== Neurospora crassa NCU02079 (Cyclin-dependent kinases regulatory subunit) ==

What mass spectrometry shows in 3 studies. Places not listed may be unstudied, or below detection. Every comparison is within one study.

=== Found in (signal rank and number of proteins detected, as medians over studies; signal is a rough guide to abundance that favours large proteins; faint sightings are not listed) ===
conidia; rank 1100 of 3600 (1 study)
mycelium; rank 1400 of 3600 (1 study)
cultured cells; rank 1700 of 3200 (2 studies, 1200 to 2200)